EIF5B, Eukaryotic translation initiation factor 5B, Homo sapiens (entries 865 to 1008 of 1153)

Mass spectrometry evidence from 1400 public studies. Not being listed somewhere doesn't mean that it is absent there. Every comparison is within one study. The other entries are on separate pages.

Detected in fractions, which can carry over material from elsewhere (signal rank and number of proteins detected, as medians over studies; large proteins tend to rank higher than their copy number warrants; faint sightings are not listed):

pancreatic stellate cells, culture medium; no. 630 of 2100 (1 study)
HCT116 cells, nucleus; no. 720 of 2700 (3 studies, 190 to 910)
AMO-1 cells, cell surface; no. 800 of 3300 (2 studies, 590 to 1000)
SW480 cells, culture medium; no. 850 of 3700 (2 studies, 470 to 1200)
iPSC-derived astrocytes, extracellular vesicles; no. 900 of 3600 (1 study)
engineered vascular tissue, ECM-enriched extract (guanidine); no. 1400 of 7800 (1 study)
BEAS-2B cells, cytoplasm; no. 950 of 3800 (1 study)
HCT116 cells, membranes; no. 990 of 3800 (1 study)
kidney organoids, cellular fraction; no. 1100 of 4100 (1 study)
16HBE14o- cells, microvesicles; no. 1100 of 3800 (1 study)
metastatic melanoma tissue, extracellular vesicles; no. 1400 of 6000 (1 study)
MDA-MB-231 cells, nucleus; no. 1300 of 4600 (1 study)
engineered vascular tissue, soluble extract; no. 1800 of 8100 (1 study)
A549 cells, early endosomes (Homo sapiens with Influenza A virus); no. 1800 of 7400 (1 study)
NGP cells, plasma membrane; no. 1600 of 5500 (1 study)
glioblastoma cells, mitochondria-associated membranes; no. 2000 of 7500 (1 study)

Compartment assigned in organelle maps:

cytosol; U2OS cells, THP-1 cells
nucleus (UniProt gives cytoplasm); U2OS cells, NCI-H1975 cells, CFBE41o- cells

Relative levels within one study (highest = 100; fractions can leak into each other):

HCC1569 cells 100, HCC1954 cells 76, SK-BR-3 cells 69, HCC1937 cells 68, down to HCC70 cells 54
liver sinusoidal endothelial cells 100, hepatic stellate cells 58, hepatocytes 25, Kupffer cells 19
U-937 cells 100, HEL92.1.7 cells 87, SIG-M5 cells 73, HL-60 cells 67, down to ML-2 cells 37
PNT2 cells membranes 100, Caco-2 cells membranes 29, SK-BR-3 cells membranes 26
lung cancer cell lines culture medium 100, pancreatic cancer cell lines culture medium 85, colorectal cancer cell lines culture medium 61, cancer-associated fibroblasts culture medium 56
PANC-1 and stellate cell co-culture 100, PANC-1 cells 95, pancreatic stellate cells 7
bone marrow reticulocytes 100, reticulocytes 2
fractions of neural stem cells: nucleus 100, whole 46, cytosol 45
T47D cells mitochondria 100, MDA-MB-231 cells mitochondria 27, MCF-12F cells mitochondria 8
fractions of HEK293T cells: whole 100, microsomes 69, REEP5-positive ER membrane vesicles 41
fractions of MDA-MB-231 cells: small extracellular vesicles 100, blebbisomes 71, large extracellular vesicles 45, motile vesicles 44

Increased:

primary B cells isolated from human peripheral blood and cultured; EBV infection (2 days) vs uninfected: 2.2-fold (n=3)
primary B cells isolated from human peripheral blood and cultured; EBV infection (4 days) vs uninfected: 2.7-fold (n=3)
primary B cells isolated from human peripheral blood and cultured; EBV infection (7 days) vs uninfected: 2.5-fold (n=3)
primary B cells isolated from human peripheral blood and cultured; EBV infection (14 days) vs uninfected: 2.2-fold (n=3)
primary B cells isolated from human peripheral blood and cultured; EBV infection (28 days) vs uninfected: 2.1-fold (n=3)
human bone marrow reticulocytes vs human circulating reticulocytes isolated from peripheral blood; bone marrow (immature) reticulocytes vs circulating reticulocytes: 54-fold (n=4)
surgically resected breast tissue from patients with triple-negative breast cancer; triple-negative breast tumor vs matched adjacent non-tumor tissue: 1.6-fold (n=9)
human BxPC-3 pancreatic ductal adenocarcinoma cells; RS-35d (20 µM, 24 h) vs DMSO vehicle: 1.6-fold (n=3)
human Calu-3 cells; SARS-CoV-2 infection (24 h) vs mock: 1.4-fold (n=3)
human CD4+ T cells isolated from peripheral blood; anti-CD3/CD28 activation (12 h) vs unstimulated: 1.9-fold (n=3)
primary chronic lymphocytic leukemia B cells from peripheral blood of patients, cultured ex vivo; 48 h after BCR stimulation vs before stimulation: 1.5-fold (n=6)
primary chronic lymphocytic leukemia B cells from peripheral blood of patients, cultured ex vivo; 96 h after BCR stimulation vs before stimulation: 1.6-fold (n=6)
colon tissue from colorectal cancer patients; colorectal cancer tumor vs adjacent normal tissue: 2.1-fold (n=45)
patient-derived GNS166 glioma stem cells cultured as adherent neural stem cell cultures; 5 µM FRB56 vs untreated: 1.5-fold (n=4)
mitochondria isolated from human HEK293 cells; GTPBP8 knockout vs wild type: 5.2-fold (n=3)
human HEK293T cells; MARCHF6 knockout vs non-targeting control: 1.3-fold (n=3)
immature hepatocytes (day 16 of differentiation) derived from human embryonic stem cells; HNF4A DNA-binding domain deletion vs wild type, at day 16: 4.1-fold (n=4)
human HT-1080 cells; PSTK knockout vs wild type: 1.7-fold (n=5)
human HT-1080 cells; PSTK knockout vs wild type, both treated with BSO: 1.7-fold (n=5)
human HT-29 colorectal adenocarcinoma cells; 50 µM mitragynine (24 h) vs DMSO vehicle: 1.6-fold (n=5)
human hiPSC-derived Ngn2-induced neurons vs human hiPSCs; Ngn2-induced neurons (18 days) vs hiPSCs: 1.5-fold (n=2)
human K562 cells; 10-fold excess cysteine vs complete medium (24 h): 1.5-fold (n=4)
liver tissue from patients with hepatocellular carcinoma; hepatocellular carcinoma tumor vs adjacent non-tumor tissue: 1.8-fold (n=124)
formalin-fixed paraffin-embedded liver tissue from patients with hepatocellular carcinoma; lymphocyte-rich hepatocellular carcinoma vs adjacent normal tissue: 1.7-fold (n=13)
monocyte-derived myeloid cells from healthy human blood donors vs monocytes from healthy human blood donors; M2 macrophages vs monocytes: 1.9-fold (n=3)
human MDA-MB-435 cells; CPYPP (10 µM, 24 h) vs untreated: quantified only in CPYPP (n=2)
human RD embryonal rhabdomyosarcoma cells; STAU1 knockdown vs control: 1.7-fold (n=3)
human induced pluripotent stem cell-derived retinal pigment epithelium monolayers; 12 h after enzymatic dissociation vs undissociated monolayer: 1.4-fold (n=3)
human induced pluripotent stem cell-derived retinal pigment epithelium monolayers; 48 h after enzymatic dissociation vs undissociated monolayer: 1.7-fold (n=3)
in vitro stimulated primary human T cells; chronic vs acute stimulation at day 8: 1.6-fold (n=3)
culture supernatant of human THP-1 cells; TNF plus cycloheximide (24 h) vs before treatment: 1.8-fold (n=4)

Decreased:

primary human brain microvascular endothelial cells; paraquat (100 µM, 24 h) vs untreated: 2.7-fold (n=3)
10-week cortical organoids differentiated from human induced pluripotent stem cells vs human induced pluripotent stem cells (UCLiOO017-A-1 line); cortical organoids (IDMA medium) vs undifferentiated iPSCs: 3-fold (n=3)
10-week cortical organoids differentiated from human induced pluripotent stem cells vs human induced pluripotent stem cells (UCLiOO017-A-1 line); cortical organoids (BrainPhys medium) vs undifferentiated iPSCs: 3.9-fold (n=3)
human neocortex-derived neuroepithelial stem cell cultures; 60 days of differentiation vs undifferentiated stem cells: 1.6-fold (n=3)
human neocortex-derived neuroepithelial stem cell cultures; 90 days of differentiation vs undifferentiated stem cells: 1.7-fold (n=3)
conditioned medium of human DiFi colorectal cancer cells; 3D bioreactor vs 2D plate culture, supermeres: quantified only in Supermere 2D (n=3)
acid-extracted nuclear proteins from human H9 embryonic stem cells; passage 6 of conversion vs primed hESCs: 7.2-fold (n=4)
human HEK293T cells; cysteine-free medium vs complete medium (24 h): 1.6-fold (n=4)
human HEK293T cells; MLN4924 vs DMSO in cysteine-free medium: 1.9-fold (n=4)
human hematopoietic stem cells cultured ex vivo; day 11 vs day 7 of culture: 1.6-fold (n=4)
human induced pluripotent stem cells undergoing hepatogenic differentiation; day 12 of hepatogenic differentiation vs day 0 undifferentiated: 1.9-fold (n=4)
human induced pluripotent stem cells undergoing hepatogenic differentiation; day 12 of HC3X differentiation vs day 0 undifferentiated: 2.8-fold (n=4)
human induced pluripotent stem cells undergoing hepatogenic differentiation; day 20 of HC3X differentiation vs day 0 undifferentiated: 2.8-fold (n=4)
human Hs578T breast cancer cells; CD44 siRNA knockdown vs control: 1.4-fold (n=3)
human Huh7 hepatoma cells; SARS-CoV infection (24 h) vs mock: 1.7-fold (n=3)
polysomes isolated from human Huh7 cells; poliovirus (3 h) vs mock: 2.1-fold (n=3)
human imBMEP-A immortalized bone marrow erythroid progenitor cells; day 7 vs day 0 of differentiation: 1.6-fold (n=8)
induced hepatocytes differentiated from human iPSCs in culture vs human induced pluripotent stem cells; induced hepatocytes vs iPSCs, both control: 1.6-fold (n=5)
H9 human embryonic stem cells differentiating into induced neurons by NGN2 induction; day 1 vs day 0 of neuronal differentiation: 2.3-fold (n=2)
H9 human embryonic stem cells differentiating into induced neurons by NGN2 induction; day 2 vs day 0 of neuronal differentiation: 3.1-fold (n=2)
H9 human embryonic stem cells differentiating into induced neurons by NGN2 induction; day 4 vs day 0 of neuronal differentiation: 3.1-fold (n=2)
H9 human embryonic stem cells differentiating into induced neurons by NGN2 induction; day 6 vs day 0 of neuronal differentiation: 3.4-fold (n=2); this study has 3 more such comparisons
human iPSC-derived NGN2-induced glial-free excitatory neurons (igNeurons) differentiated from iPSCs; 9 days of differentiation vs undifferentiated iPSCs: 2.2-fold (n=3)
human iPSC-derived NGN2-induced glial-free excitatory neurons (igNeurons) differentiated from iPSCs; day 40 neurons vs undifferentiated iPSCs: 3.7-fold (n=3)
human iPSC-derived cells carrying doxycycline-inducible NGN2, cultured feeder-free; day 7 of neuronal induction vs undifferentiated iPSCs: 1.5-fold (n=3)
human iPSC-derived cells carrying doxycycline-inducible NGN2, cultured feeder-free; day 14 of neuronal induction vs undifferentiated iPSCs: 1.9-fold (n=3)
human KOLF2.1J iPSCs differentiated into neurons in culture; day 14 of neuronal differentiation vs undifferentiated iPSCs: 1.8-fold (n=5)
human KOLF2.1J iPSCs differentiated into neurons in culture; day 21 of neuronal differentiation vs undifferentiated iPSCs: 2-fold (n=5)
human NGN3-inducible iPSC-derived neurons (NGN3m line) differentiated in culture; day 5 vs day 3 of doxycycline-induced NGN3 differentiation: 1.8-fold (n=3)
human Ff-I01 iPSCs differentiated into hepatocyte-like cells in 2D culture; day 7 of differentiation vs day 0 iPSCs: 2.1-fold (n=3)
human Ff-I01 iPSCs differentiated into hepatocyte-like cells in 2D culture; day 9 of differentiation vs day 0 iPSCs: 1.9-fold (n=3)
human Ff-I01 iPSCs differentiated into hepatocyte-like cells in 2D culture; day 11 of differentiation vs day 0 iPSCs: 1.9-fold (n=3)
human Ff-I01 iPSCs differentiated into hepatocyte-like cells in 2D culture; day 13 of differentiation vs day 0 iPSCs: 2.1-fold (n=3)
human Ff-I01 iPSCs differentiated into hepatocyte-like cells in 2D culture; day 17 of differentiation vs day 0 iPSCs: 1.9-fold (n=2)
human K562 cells with SNORD127 gene inactivated; PMA vs untreated, in SNORD127-inactivated cells: 1.5-fold (n=3)
human K562 cells; HSP90beta knockout vs empty vector: 1.6-fold (n=5)
RNA-crosslinked protein interphase (OOPS) from human KU812 cells; RUNX1 depletion vs control: 1.6-fold (n=3)
human LUHMES cells differentiated towards neurons in culture; day 15 of differentiation vs day 0, wild type: 1.9-fold (n=3)
human MDA-MB-231 breast cancer cells; palbociclib (7 days) vs DMSO, in serum-containing medium: 1.4-fold (n=2)
neural progenitor cells differentiated from human induced pluripotent stem cells vs human induced pluripotent stem cells; neural progenitor cells vs pluripotent stem cells: 1.7-fold (n=6)
human high-grade serous ovarian cancer cells; MEK inhibitor (72 h) vs DMSO: 1.6-fold (n=3)
formalin-fixed paraffin-embedded pancreas tissue from people; pancreatoblastoma vs normal: 1.6-fold (n=9)
formalin-fixed paraffin-embedded pancreas tissue from people; pancreatic ductal adenocarcinoma vs normal: 1.9-fold (n=9)
human ReNcell neural stem cells differentiated into neurons; day 3 vs day 0 of neuronal induction, 2D culture: 1.4-fold (n=2)
human ReNcell neural stem cells differentiated into neurons; day 8 vs day 0 of neuronal induction, 2D culture: 1.5-fold (n=2)
human ReNcell neural stem cells differentiated into neurons; day 18 vs day 0 of neuronal induction, 2D culture: 1.4-fold (n=2)
human SH-SY5Y neuroblastoma cells; differentiated vs undifferentiated, wild type: 1.8-fold (n=3)
human SH-SY5Y neuroblastoma cells; retinoic acid in 10% FBS for 6 days vs undifferentiated: 1.7-fold (n=3)
human SW620 colorectal cancer cells; oxaliplatin vs untreated, both with OGT knockdown: 2-fold (n=3)
PMA-differentiated human THP-1 macrophages vs human THP-1 cells; PMA-differentiated M0 macrophages vs undifferentiated THP-1 monocytes: 1.5-fold (n=3)

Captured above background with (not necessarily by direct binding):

co-immunoprecipitations from human A549-ACE2 cells; anti-SND1 pull-down vs IgG, uninfected cells: 3-fold (n=2)
co-immunoprecipitations from human A549-ACE2 cells; anti-SND1 pull-down vs IgG, SARS-CoV-2 infected cells: 2.1-fold (n=2)
immunoprecipitates from human chronic lymphocytic leukemia cells vs immunoprecipitates from human B-cell lysates; TCL1A antibody pull-down vs IgG isotype control: quantified only in CLL TCL1A IP (n=3)
Sid-bait resin pull-downs from human cultured cells; Sid bait pull-down vs resin without bait, untreated cells: quantified only in untreated, Sid (n=3)
Sid-bait resin pull-downs from human cultured cells; Sid bait pull-down vs resin without bait, monensin-treated cells: quantified only in monensin, Sid (n=3)
streptavidin pull-downs from human cells expressing miniTurbo-OPTN-GFP; biotin labeling vs no biotin, both after bafilomycin A1 pretreatment: 4.6-fold (n=4)
streptavidin pull-downs of BN2-labeled proteins from human cells with doxycycline-inducible APEX2-ILK; APEX2-ILK induced vs not induced: 2.7-fold (n=3)
streptavidin pull-downs of biotinylated proteins from fixed human cultured cells; 45S rRNA FISH+ labeling vs control: 4.2-fold (n=3)
His-tag pull-downs from cultured human cells; His-VAPA pull-down vs His-GFP alone: 2.3-fold (n=4)
immunoprecipitates from DSP-crosslinked human HCT116 cells; anti-Protrudin immunoprecipitation vs no-antibody control: 2.5-fold (n=3)
anti-DDX5 immunoprecipitates from human HCT116 cells; DDX5 IP vs IgG IP, mock-infected: quantified only in Mock DDX5 (n=2)
anti-GFP pull-downs from human HEK293 cells expressing ZCCHC4-GFP vs anti-GFP pull-downs from human HEK293 cells expressing GFP; ZCCHC4-GFP pull-down vs GFP alone: 3.6-fold (n=6)
StrepTactin pull-downs from human HEK293 Flp-In T-REx cells; G73,74A FUBI-eS30-StHA pull-down vs HASt-GFP pull-down: quantified only in G73,74A mutant (n=3)
streptavidin pull-downs of biotinylated proteins from human HEK293 Flp-In T-REx cells expressing FLAG-TurboID constructs; RNPS1 C-terminal deletion-TurboID vs NLS-TurboID control: quantified only in RNPS1 DelC (n=4)
streptavidin pull-downs of probe-labelled HEK293 cell lysate; alkyne probe ABP816 pull-down vs DMSO: 6.9-fold (n=3)
streptavidin pull-downs of probe-labelled HEK293 cell lysate; alkyne probe ABP865 pull-down vs DMSO: 6.1-fold (n=3)
anti-HA pull-downs from human HEK293 cells; CPOX-HA pull-down vs mock: quantified only in CPOX-HA (n=4)
human HEK293T cells, nucleus proximity-labeling samples; BmTyr with Cu labeling vs untransfected: 3.9-fold (n=3)
immunoprecipitates from Dicer-knockout HEK293T cells stably expressing FLAG-HA-tagged human DICER; anti-HA DICER IP vs anti-MYC control IP, both mock-infected: 3.2-fold (n=3, technical repeats)
Strep-Tactin pull-downs from human HEK293T cell lysate; H1.2 pull-down vs empty beads: 350-fold (n=3)
Strep-tag pull-downs from human HEK293T cell lysate with recombinant H1.2 bait vs Strep-tag pull-downs from human HEK293T cell lysate with no bait protein; H1.2 pull-down vs beads only: 55-fold (n=3)
StrepII pull-downs from human HEK293T cells; StrepII-GIGYF2 pull-down vs mock transfection beads: 7.3-fold (n=3)
StrepII pull-downs from human HEK293T cells; StrepII-GIGYF2 pull-down with RNase A vs mock transfection beads: 2.2-fold (n=3)
StrepII pull-downs from human HEK293T cells; StrepII-GIGYF2 pull-down from spliceostatin A-treated cells vs mock transfection beads: 4.5-fold (n=3)
human 293T cells expressing APEX2 alone or APEX2-tagged ER exit site components; APEX2-SEC16A vs APEX2 alone, in TECPR2 mutant cells: 2.4-fold (n=4)
anti-dsRNA antibody pull-downs from RNase T1-treated human HEK293T cell lysate; K1 anti-dsRNA antibody pull-down vs control, after RNase T1 treatment: 4.5-fold (n=4)
GFP-Trap pull-downs from human hTERT-RPE1 cells stably expressing GFP-WDFY2 vs GFP-Trap pull-downs from human hTERT-RPE1 cells stably expressing GFP; GFP-WDFY2 pull-down vs GFP alone: quantified only in GFP-WDFY2 (n=3)
anti-His magnetic bead pull-downs from lysates of human Huh7 cells; His-VHHp62 pull-down vs beads without VHHp62: 5.3-fold (n=3)
anti-FLAG pull-downs from human MDA-MB-231 cells; SpCas9-Flag pull-down vs empty-vector control pull-down: 6.7-fold (n=3)
pull-downs from a mixed lysate of human Jurkat, MCF-7, MV4-11 and SK-N-BE2 cells; DDR1 pY484 phosphopeptide pull-down vs blocked beads: 2.7-fold (n=14, technical repeats)
streptavidin pull-downs of biotinylated proteins from human MRC-5/hTERT lung fibroblasts expressing TurboID fusions; IFNAR1-TurboID vs Lyn11-GFP-TurboID, both with IFN-α2 for 20 min: quantified only in IFNAR1 20 min (n=3)
nucleic acid affinity pull-downs from lysates of human THP-1 cells; poly(I:C) vs poly(C): 27-fold (n=4)
anti-ARID1A co-immunoprecipitations from human UROtsa urothelial cells; ARID1A antibody pull-down vs IgG control: 2.4-fold (n=3)

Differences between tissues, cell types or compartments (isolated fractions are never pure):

Homo sapiens A549 cells; late vs early endosomes, infected without amphotericin B: 1.9-fold lower (n=3)